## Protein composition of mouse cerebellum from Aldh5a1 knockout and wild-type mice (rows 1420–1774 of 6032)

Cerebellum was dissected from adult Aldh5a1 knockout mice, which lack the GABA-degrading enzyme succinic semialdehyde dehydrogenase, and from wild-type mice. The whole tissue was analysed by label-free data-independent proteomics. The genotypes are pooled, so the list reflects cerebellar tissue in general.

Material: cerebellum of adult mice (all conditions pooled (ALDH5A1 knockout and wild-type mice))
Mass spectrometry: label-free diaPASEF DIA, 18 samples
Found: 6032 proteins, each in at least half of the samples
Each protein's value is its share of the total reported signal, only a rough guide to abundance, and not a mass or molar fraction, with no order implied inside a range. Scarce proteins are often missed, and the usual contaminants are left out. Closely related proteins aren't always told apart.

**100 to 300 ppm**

| Gene name | Description |
| --- | --- |
| Acsf2 | Medium-chain acyl-CoA ligase ACSF2, mitochondrial |
| Ak2 | Adenylate kinase 2, mitochondrial |
| Anxa2 | Annexin A2 |
| App | Amyloid-beta precursor protein |
| Aprt | Adenine phosphoribosyltransferase |
| Btbd17 | BTB/POZ domain-containing protein 17 |
| Caprin1 | Caprin-1 |
| Cd38 | ADP-ribosyl cyclase/cyclic ADP-ribose hydrolase 1 |
| Cep76 | Centrosomal protein of 76 kDa |
| Clns1a | Methylosome subunit pICln |
| Cnpy2 | Protein canopy homolog 2 |
| Col4a2 | Collagen alpha-2(IV) chain |
| Cops4 | COP9 signalosome complex subunit 4 |
| Cpe | Carboxypeptidase E |
| Crkl | Crk-like protein |
| Dnaja2 | DnaJ homolog subfamily A member 2 |
| Dnajb11 | DnaJ homolog subfamily B member 11 |
| Dpm1 | Dolichol-phosphate mannosyltransferase subunit 1 |
| Eif3b | Eukaryotic translation initiation factor 3 subunit B |
| Eif4a1 | Eukaryotic initiation factor 4A-I |
| Eif4a3 | Eukaryotic initiation factor 4A-III |
| Fga | Fibrinogen alpha chain |
| Fubp3 | Far upstream element (FUSE) binding protein 3 |
| Fundc2 | FUN14 domain-containing protein 2 |
| Gcdh | Glutaryl-CoA dehydrogenase, mitochondrial |
| Glyr1 | Cytokine-like nuclear factor N-PAC |
| Gpsm1 | G-protein-signaling modulator 1 |
| Gsto1 | Glutathione S-transferase omega-1 |
| Hars2 | Histidine--tRNA ligase, mitochondrial |
| Hmgcs1 | Hydroxymethylglutaryl-CoA synthase, cytoplasmic |
| Iglon5 | IgLON family member 5 |
| Igsf8 | Immunoglobulin superfamily member 8 |
| Ipo5 | Importin-5 |
| Isoc1 | Isochorismatase domain-containing protein 1 |
| Itsn1 | Intersectin-1 |
| Lsm12 | Protein LSM12 |
| Map7d2 | MAP7 domain-containing protein 2 |
| Me3 | NADP-dependent malic enzyme, mitochondrial |
| Mogs | Mannosyl-oligosaccharide glucosidase |
| Ncan | Neurocan core protein |
| Ndufa11 | NADH dehydrogenase [ubiquinone] 1 alpha subcomplex subunit 11 |
| Nmt1 | Glycylpeptide N-tetradecanoyltransferase 1 |
| Oxsr1 | Serine/threonine-protein kinase OSR1 |
| Pa2g4 | Proliferation-associated protein 2G4 |
| Pdk2 | [Pyruvate dehydrogenase (acetyl-transferring)] kinase isozyme 2, mitochondrial |
| Pip4k2a | Phosphatidylinositol 5-phosphate 4-kinase type-2 alpha |
| Pip4k2b | Phosphatidylinositol 5-phosphate 4-kinase type-2 beta |
| Pitpnm1 | Membrane-associated phosphatidylinositol transfer protein 1 |
| Ppm1b | Protein phosphatase 1B |
| Ppp2r5d | Serine/threonine-protein phosphatase 2A 56 kDa regulatory subunit |
| Ppp2r5e | Serine/threonine-protein phosphatase 2A 56 kDa regulatory subunit epsilon isoform |
| Psma4 | Proteasome subunit alpha type-4 |
| Purb | Transcriptional regulator protein Pur-beta |
| Rab6a | Ras-related protein Rab-6A |
| Rbm14 | RNA-binding protein 14 |
| Rcc2 | Protein RCC2 |
| Rdh14 | Retinol dehydrogenase 14 |
| Rer1 | Protein RER1 |
| Rnpep | Aminopeptidase B |
| Rtcb | RNA-splicing ligase RtcB homolog |
| Sec11c | Signal peptidase complex catalytic subunit SEC11C |
| Septin10 | Septin-10 |
| Slc6a17 | Sodium-dependent neutral amino acid transporter SLC6A17 |
| Smarcc2 | SWI/SNF related, matrix associated, actin dependent regulator of chromatin, subfamily c, member 2 |
| Stk39 | STE20/SPS1-related proline-alanine-rich protein kinase |
| Txndc12 | Thioredoxin domain-containing protein 12 |
| Urod | Uroporphyrinogen decarboxylase |
| Wdr45b | WD repeat domain phosphoinositide-interacting protein 3 |
| Znf148 | Zinc finger protein 148 |

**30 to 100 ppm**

| Symbol | Protein name |
| --- | --- |
| Abcd3 | ATP-binding cassette sub-family D member 3 |
| Acad9 | Complex I assembly factor ACAD9, mitochondrial |
| Acadm | Medium-chain specific acyl-CoA dehydrogenase, mitochondrial |
| Acadsb | Short/branched chain specific acyl-CoA dehydrogenase, mitochondrial |
| Actl6b | Actin-like protein 6B |
| Afdn | Afadin |
| Agap3 | Arf-GAP with GTPase, ANK repeat and PH domain-containing protein 3 |
| Ahsa1 | Activator of 90 kDa heat shock protein ATPase homolog 1 |
| Ak4 | Adenylate kinase 4, mitochondrial |
| Akr1b10 | aldose reductase |
| Alcam | CD166 antigen |
| Aldh9a1 | 4-trimethylaminobutyraldehyde dehydrogenase |
| Anxa3 | Annexin A3 |
| Anxa5 | Annexin A5 |
| Ap1m1 | AP-1 complex subunit mu-1 |
| Ap3s1 | AP-3 complex subunit sigma-1 |
| Aplp2 | Amyloid beta precursor like protein 2 |
| Apmap | Adipocyte plasma membrane-associated protein |
| Appl2 | DCC-interacting protein 13-beta |
| Arf2 | ADP-ribosylation factor 2 |
| Arfgef2 | Brefeldin A-inhibited guanine nucleotide-exchange protein 2 |
| Arhgap10 | Rho GTPase-activating protein 10 |
| Asap2 | Arf-GAP with SH3 domain, ANK repeat and PH domain-containing protein 2 |
| Atl2 | Atlastin-2 |
| Atp1b3 | Sodium/potassium-transporting ATPase subunit beta-3 |
| Atp6v1g2 | V-type proton ATPase subunit G 2 |
| Atp8a1 | Phospholipid-transporting ATPase IA |
| Bag6 | Large proline-rich protein BAG6 |
| Bckdhb | 2-oxoisovalerate dehydrogenase subunit beta, mitochondrial |
| Bcl2l13 | Bcl-2-like protein 13 |
| Bcl7a | B-cell CLL/lymphoma 7 protein family member A |
| Bmerb1 | bMERB domain-containing protein 1 |
| Bola2 | BolA-like protein 2 |
| Brsk1 | Serine/threonine-protein kinase BRSK1 |
| Cacna1a | Voltage-dependent P/Q-type calcium channel subunit alpha-1A |
| Cacna2d2 | Voltage-dependent calcium channel subunit alpha-2/delta-2 |
| Cacnb4 | Voltage-dependent L-type calcium channel subunit beta-4 |
| Cacybp | Calcyclin-binding protein |
| Camkk2 | Calcium/calmodulin-dependent protein kinase kinase 2 |
| Capn5 | Calpain-5 |
| Capns1 | Calpain small subunit 1 |
| Caskin1 | Caskin-1 |
| Cdc42ep4 | Cdc42 effector protein 4 |
| Cdk5 | Cyclin-dependent kinase 5 |
| Cdkn1b | Cyclin-dependent kinase inhibitor 1B |
| Chn2 | Chimaerin |
| Chp1 | Calcineurin B homologous protein 1 |
| Clpp | ATP-dependent Clp protease proteolytic subunit, mitochondrial |
| Cnn3 | Calponin-3 |
| Cntn2 | Contactin-2 |
| Cntnap2 | Contactin associated protein-like 2 |
| Copg2 | Coatomer subunit gamma-2 |
| Cops7a | COP9 signalosome complex subunit 7a |
| Copz1 | Coatomer subunit zeta-1 |
| Coro7 | Coronin-7 |
| Creb1 | Cyclic AMP-responsive element-binding protein 1 |
| Csnk1d | Casein kinase I isoform delta |
| Cttnbp2 | Cortactin-binding protein 2 |
| Cyp2d22 | Cytochrome P450 |
| Cyth2 | Cytohesin-2 |
| Dctn6 | Dynactin subunit 6 |
| Derl1 | Derlin-1 |
| Dhrs7 | Dehydrogenase/reductase SDR family member 7 |
| Diras2 | GTP-binding protein Di-Ras2 |
| Dlat | Dihydrolipoyllysine-residue acetyltransferase component of pyruvate dehydrogenase complex, mitochondrial |
| Dmxl2 | DmX-like protein 2 |
| Dnaja3 | DnaJ homolog subfamily A member 3, mitochondrial |
| Dnajb1 | DnaJ homolog subfamily B member 1 |
| Dnajb2 | DnaJ homolog subfamily B member 2 |
| Dnmt3a | DNA (cytosine-5)-methyltransferase 3A |
| Dtd1 | D-aminoacyl-tRNA deacylase 1 |
| Dtna | Dystrobrevin alpha |
| E9PZM8 |  |
| Edf1 | Endothelial differentiation-related factor 1 |
| Ehd2 | EH domain-containing protein 2 |
| Ehd3 | EH domain-containing protein 3 |
| Eif2s1 | Eukaryotic translation initiation factor 2 subunit 1 |
| Eif2s3y | Eukaryotic translation initiation factor 2 subunit 3, Y-linked |
| Eif3l | Eukaryotic translation initiation factor 3 subunit L |
| Eif4g1 | Eukaryotic translation initiation factor 4 gamma 1 |
| Elovl5 | Very long chain fatty acid elongase 5 |
| Emc6 | ER membrane protein complex subunit 6 |
| Eny2 | Transcription and mRNA export factor ENY2 |
| Epb41l2 | Band 4.1-like protein 2 |
| Ero1b | ERO1-like protein beta |
| Erp44 | Endoplasmic reticulum resident protein 44 |
| Fam241b | Protein FAM241B |
| Farp1 | FERM, ARHGEF and pleckstrin domain-containing protein 1 |
| Fbl | rRNA 2'-O-methyltransferase fibrillarin |
| Fcho2 | F-BAR domain only protein 2 |
| Fech | Ferrochelatase, mitochondrial |
| Fnbp1 | Formin-binding protein 1 |
| Ftl1 | Ferritin |
| G3bp1 | Ras GTPase-activating protein-binding protein 1 |
| G6pdx | Glucose-6-phosphate 1-dehydrogenase X |
| Gad2 | Glutamate decarboxylase 2 |
| Gamt | Guanidinoacetate N-methyltransferase |
| Gclm | Glutamate--cysteine ligase regulatory subunit |
| Ggt7 | Glutathione hydrolase 7 |
| Git1 | ARF GTPase-activating protein GIT1 |
| Gk | Glycerol kinase |
| Glrx3 | Glutaredoxin-3 |
| Gm49486 | Galectin |
| Gnai3 | Guanine nucleotide-binding protein G(i) subunit alpha-3 |
| Gria1 | Glutamate receptor 1 |
| Gria2 | Glutamate receptor 2 |
| Grpel1 | GrpE protein homolog 1, mitochondrial |
| Gsta4 | Glutathione S-transferase A4 |
| Hars1 | Histidine--tRNA ligase, cytoplasmic |
| Hmga1 | High mobility group protein HMG-I/HMG-Y |
| Hras | GTPase HRas |
| Hsd17b10 | 3-hydroxyacyl-CoA dehydrogenase type-2 |
| Hsd17b12 | Very-long-chain 3-oxoacyl-CoA reductase |
| Hsdl2 | Hydroxysteroid dehydrogenase-like protein 2 |
| Hspb1 | Heat shock protein beta-1 |
| Htt | Huntingtin |
| Idi1 | Isopentenyl-diphosphate Delta-isomerase 1 |
| Ipo7 | Importin-7 |
| Isyna1 | Inositol-3-phosphate synthase 1 |
| Kcnip3 | Calsenilin |
| Kcnk1 | Potassium channel subfamily K member 1 |
| Kgd4 | Alpha-ketoglutarate dehydrogenase component 4 |
| Kif5a | Kinesin heavy chain isoform 5A |
| Klhl12 | Kelch-like protein 12 |
| Letm1 | Mitochondrial proton/calcium exchanger protein |
| Lgi1 | Leucine-rich glioma-inactivated protein 1 |
| Lman2l | Lectin, mannose-binding 2-like |
| Lrpap1 | Alpha-2-macroglobulin receptor-associated protein |
| Lsm6 | U6 snRNA-associated Sm-like protein LSm6 |
| Lsm7 | U6 snRNA-associated Sm-like protein LSm7 |
| Lypla2 | Acyl-protein thioesterase 2 |
| M6pr | Cation-dependent mannose-6-phosphate receptor |
| Macf1 | Actin cross-linking family 7 |
| Madd | MAP kinase-activating death domain protein |
| Map2k4 | Dual specificity mitogen-activated protein kinase kinase 4 |
| Map7d1 | MAP7 domain-containing protein 1 |
| Maz | Myc-associated zinc finger protein |
| Mbnl2 | Muscleblind-like protein 2 |
| Mccc2 | Methylcrotonoyl-CoA carboxylase beta chain, mitochondrial |
| Mcts1 | Malignant T-cell-amplified sequence 1 |
| Mdp1 | Magnesium-dependent phosphatase 1 |
| Mff | Mitochondrial fission factor |
| Mgll | Monoglyceride lipase |
| Mien1 | Migration and invasion enhancer 1 |
| Mlec | Malectin |
| Mpst | 3-mercaptopyruvate sulfurtransferase |
| Mrps34 | Small ribosomal subunit protein mS34 |
| Mtch1 | Mitochondrial carrier homolog 1 |
| Mtss1 | Protein MTSS 1 |
| Mtx1 | Metaxin-1 |
| Mydgf | Myeloid-derived growth factor |
| Myh11 | Myosin-11 |
| Nampt | Nicotinamide phosphoribosyltransferase |
| Nceh1 | Neutral cholesterol ester hydrolase 1 |
| Ncoa5 | Nuclear receptor coactivator 5 |
| Ndufb11 | NADH dehydrogenase [ubiquinone] 1 beta subcomplex subunit 11, mitochondrial |
| Ndufb7 | NADH dehydrogenase [ubiquinone] 1 beta subcomplex subunit 7 |
| Nebl | LIM zinc-binding domain-containing Nebulette |
| Necap2 | Adaptin ear-binding coat-associated protein 2 |
| Nenf | Neudesin |
| Nif3l1 | NIF3-like protein 1 |
| Nit2 | Omega-amidase NIT2 |
| Nlgn2 | Neuroligin-2 |
| Nop56 | Nucleolar protein 56 |
| Nploc4 | Nuclear protein localization protein 4 homolog |
| Nucb1 | Nucleobindin-1 |
| Nudc | Nuclear migration protein nudC |
| Nudcd2 | NudC domain-containing protein 2 |
| Nudt10/Nudt11 | Diphosphoinositol polyphosphate phosphohydrolase 3-alpha |
| Nudt21 | Cleavage and polyadenylation specificity factor subunit 5 |
| Nudt4 | Diphosphoinositol polyphosphate phosphohydrolase 2 |
| Numb | Protein numb homolog |
| Numbl | Numb-like protein |
| Nutf2 | Nuclear transport factor 2 |
| Opa3 | Optic atrophy 3 protein homolog |
| Pcca | Propionyl-CoA carboxylase alpha chain, mitochondrial |
| Pclo | Protein piccolo |
| Pcyox1l | Prenylcysteine oxidase 1-like |
| Pcyt2 | Ethanolamine-phosphate cytidylyltransferase |
| Pef1 | Peflin |
| Pepd | Xaa-Pro dipeptidase |
| Pfas | Phosphoribosylformylglycinamidine synthase |
| Pfdn2 | Prefoldin subunit 2 |
| Pfdn6 | Prefoldin subunit 6 |
| Pgm2 | Phosphopentomutase |
| Phc2 | Polyhomeotic-like protein 2 |
| Phf24 | PHD finger protein 24 |
| Plaa | Phospholipase A-2-activating protein |
| Pld3 | 5'-3' exonuclease PLD3 |
| Plgrkt | Plasminogen receptor (KT) |
| Plpbp | Pyridoxal phosphate homeostasis protein |
| Plrg1 | Pleiotropic regulator 1 |
| Pmpcb | Mitochondrial-processing peptidase subunit beta |
| Ppa2 | Inorganic pyrophosphatase 2, mitochondrial |
| Prepl | Prolyl endopeptidase-like |
| Prkca | Protein kinase C |
| Prkcb | Protein kinase C beta type |
| Prkci | Protein kinase C iota type |
| Prrt1 | Proline-rich transmembrane protein 1 |
| Prune1 | Exopolyphosphatase PRUNE1 |
| Prxl2a | Peroxiredoxin-like 2A |
| Psmd12 | 26S proteasome non-ATPase regulatory subunit 12 |
| Psmd9 | 26S proteasome non-ATPase regulatory subunit 9 |
| Psmf1 | Proteasome inhibitor PI31 subunit |
| Ptgr2 | Prostaglandin reductase 2 |
| Ptgr3 | Prostaglandin reductase-3 |
| Pycr2 | Pyrroline-5-carboxylate reductase 2 |
| Rab13 | Ras-related protein Rab-13 |
| Rab39b | Ras-related protein Rab-39B |
| Rab4b | Ras-related protein Rab-4B |
| Rabl6 | Rab-like protein 6 |
| Rad23a | UV excision repair protein RAD23 homolog A |
| Rapgef4 | Rap guanine nucleotide exchange factor 4 |
| Rbbp7 | Histone-binding protein RBBP7 |
| Rcc1 | Regulator of chromosome condensation |
| Reep1 | Receptor expression-enhancing protein 1 |
| Rgs7 | Regulator of G protein signaling 7 |
| Rgs8 | Regulator of G-protein signaling 8 |
| Rhot1 | Mitochondrial Rho GTPase 1 |
| Rims1 | Regulating synaptic membrane exocytosis protein 1 |
| Rmdn3 | Regulator of microtubule dynamics protein 3 |
| Rpl22l1 | Ribosomal protein eL22-like 1 |
| Sae1 | SUMO-activating enzyme subunit 1 |
| Safb2 | Scaffold attachment factor B2 |
| Samd14 | Sterile alpha motif domain-containing protein 14 |
| Scamp3 | Secretory carrier-associated membrane protein 3 |
| Scarb2 | Lysosome membrane protein 2 |
| Sccpdh | Saccharopine dehydrogenase-like oxidoreductase |
| Scn2b | Sodium channel regulatory subunit beta-2 |
| Sdc3 | Syndecan-3 |
| Sec24c | SEC24 homolog C, COPII coat complex component |
| Sec31a | Protein transport protein Sec31A |
| Selenbp1 | Methanethiol oxidase |
| Septin6 | Septin-6 |
| Serpinh1 | Serpin H1 |
| Sf3b4 | Splicing factor 3B subunit 4 |
| Sh3glb1 | Endophilin-B1 |
| Shank1 | SH3 and multiple ankyrin repeat domains protein 1 |
| Slc12a2 | Solute carrier family 12, member 2 |
| Slc20a2 | Sodium-dependent phosphate transporter 2 |
| Slc25a20 | Mitochondrial carnitine/acylcarnitine carrier protein |
| Slc38a1 | Sodium-coupled neutral amino acid symporter 1 |
| Slitrk1 | SLIT and NTRK-like protein 1 |
| Smap2 | Stromal membrane-associated protein 2 |
| Smarce1 | SWI/SNF-related matrix-associated actin-dependent regulator of chromatin subfamily E member 1 |
| Snap47 | Synaptosomal-associated protein 47 |
| Snrnp70 | U1 small nuclear ribonucleoprotein 70 kDa |
| Snrpb2 | U2 small nuclear ribonucleoprotein B'' |
| Snrpd1 | Small nuclear ribonucleoprotein Sm D1 |
| Snx12 | Sorting nexin-12 |
| Spag9 | C-Jun-amino-terminal kinase-interacting protein 4 |
| Srsf5 | Serine/arginine-rich splicing factor 5 |
| Stam | Signal transducing adapter molecule 1 |
| Stx6 | Syntaxin-6 |
| Sult4a1 | Sulfotransferase 4A1 |
| Synj2bp | Synaptojanin-2-binding protein |
| Synm | Synemin |
| Tars1 | Threonine--tRNA ligase 1, cytoplasmic |
| Tbc1d10b | TBC1 domain family member 10B |
| Timm8a1 | Mitochondrial import inner membrane translocase subunit Tim8 A |
| Tlcd1 | TLC domain-containing protein 1 |
| Tln2 | Talin 2 |
| Tm9sf3 | Transmembrane 9 superfamily member 3 |
| Tmed9 | Transmembrane emp24 domain-containing protein 9 |
| Tmem163 | Transmembrane protein 163 |
| Tmem254 | Transmembrane protein 254 |
| Tmod2 | Tropomodulin-2 |
| Tmsb4x | Thymosin beta-4 |
| Tomm40 | Mitochondrial import receptor subunit TOM40 homolog |
| Tpm4 | Tropomyosin alpha-4 chain |
| Trappc1 | Trafficking protein particle complex subunit 1 |
| Txnrd1 | Thioredoxin reductase 1, cytoplasmic |
| Ubtf | Nucleolar transcription factor 1 |
| Ufm1 | Ubiquitin-fold modifier 1 |
| Upf1 | Regulator of nonsense transcripts 1 |
| Uso1 | General vesicular transport factor p115 |
| Usp9x | Ubiquitin carboxyl-terminal hydrolase 9X |
| Vcan | Versican core protein |
| Vps33a | Vacuolar protein sorting-associated protein 33A |
| Vps45 | Vacuolar protein sorting-associated protein 45 |
| Wdr13 | WD repeat-containing protein 13 |
| Wdr77 | Methylosome protein WDR77 |
| Xpo7 | Exportin-7 |
| Zic2 | Zinc finger protein ZIC 2 |
| Znf207 | BUB3-interacting and GLEBS motif-containing protein ZNF207 |
| Znf326 | DBIRD complex subunit ZNF326 |